Adenylate kinase (adk) in Escherichia coli [P69441]

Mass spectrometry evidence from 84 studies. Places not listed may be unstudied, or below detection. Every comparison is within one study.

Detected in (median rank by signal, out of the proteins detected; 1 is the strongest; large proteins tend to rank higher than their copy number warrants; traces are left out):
* biofilm	no. 89 of 2100 (2 studies, 33 to 140)
* cultured cells (Escherichia coli with Escherichia virus T7)	no. 120 of 2700 (1 study)
* cultured cells (Escherichia coli with Piromyces finnis)	no. 100 of 1600 (1 study)
* cultured cells	no. 130 of 1600 (72 studies, middle half 90 to 180)
* cultured cells (Escherichia coli with Escherichia phage hildybeyeler)	no. 180 of 2400 (1 study)
* cultured cells (Escherichia coli with Eggerthella lenta)	no. 170 of 1300 (1 study)
* adhered cells	no. 150 of 1000 (1 study)
* SNU-C5 cells (Homo sapiens with Escherichia coli)	no. 3000 of 9100 (1 study)

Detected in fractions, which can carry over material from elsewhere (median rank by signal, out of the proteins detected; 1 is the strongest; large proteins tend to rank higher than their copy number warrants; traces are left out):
* cultured cells, soluble fraction	no. 110 of 2100 (1 study)
* cultured cells, Tris-soluble fraction	no. 77 of 830 (1 study)
* colony biofilm, outer membrane and extracellular matrix	no. 100 of 610 (1 study)
* cultured cells, insoluble fraction	no. 200 of 2000 (2 studies, 120 to 280)
* cultured cells, 20S particles	no. 170 of 1100 (1 study)
* cultured cells, OOPS interphase	no. 190 of 1100 (1 study)
* culture medium (Escherichia phage lambda with Escherichia coli)	no. 230 of 1500 (1 study)
* cultured cells, protein aggregates	no. 340 of 2400 (1 study)
* cultured cells, 30S ribosomal particles	no. 250 of 1000 (1 study)
* cultured cells, 40S particles	no. 300 of 1000 (1 study)

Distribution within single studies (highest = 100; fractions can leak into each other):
* fractions of cultured cells: Tris-soluble fraction 100, Tris/Triton X-100-soluble fraction 1

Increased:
* Escherichia coli K-12 MG1655 cells | L31 deletion vs wild type | 1.5-fold (n=3)
* Escherichia coli K-12 cells growing in LB | 90 min outgrowth vs stationary phase (0 min) | 2-fold (n=2)
* engineered formatotrophic Escherichia coli K4 strains | evolved K4Me2 vs K4e parental strain | 1.7-fold (n=3)
* Escherichia coli BW25113 cells grown in Mueller Hinton broth, exponential phase | tolC ybjP double deletion vs wild type, exponential phase | 1.6-fold (n=3)
* human SNU-C5 colorectal cancer cells | EPEC-0 infection (2 h) vs uninfected | 13-fold (n=2)
* human SNU-C5 colorectal cancer cells | EPEC-1 infection (2 h) vs uninfected | 67-fold (n=2)
* human SNU-C5 colorectal cancer cells | EPEC-2 infection (2 h) vs uninfected | 52-fold (n=2)
* human SNU-C5 colorectal cancer cells | EPEC-1 TirAA infection (2 h) vs uninfected | 78-fold (n=2)

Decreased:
* Escherichia coli MG1655 cells grown in LB | dnaKJ and lon deletion vs wild type | 1.5-fold (n=2)
* Escherichia coli W3110 Δrha cells carrying a rhamnose-inducible expression vector, grown in LB | periplasmic hGH production (OmpA signal peptide) vs empty vector | 4.7-fold (n=3)
* Escherichia coli W3110 Δrha cells carrying a rhamnose-inducible expression vector, grown in LB | periplasmic hGH production (PhoA signal peptide) vs empty vector | 3.3-fold (n=3)
* Escherichia coli K12 cells recovered from titanium discs after 24 h | nanopillar surface NW-850-5 vs smooth titanium control surface | 1.6-fold (n=3)
* engineered formatotrophic Escherichia coli K4 strains carrying the mevalonate pathway plasmid | evolved K4Me1 vs K4e parental strain, during mevalonate production | 1.5-fold (n=4)

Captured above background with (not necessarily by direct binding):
* streptavidin pull-downs from wild-type Escherichia coli cell lysate | Ap3A photoaffinity probe vs control compound con-1 | 5-fold (n=3)

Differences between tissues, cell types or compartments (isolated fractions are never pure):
* Escherichia coli K-12 MG1655 cells grown in LB to early stationary phase | Tris/Triton X-100-soluble fraction vs Tris-soluble fraction | 130-fold lower (n=3)
* Escherichia coli cultured cells | outer membrane vesicles vs parent whole bacteria | 9.8-fold lower (n=3)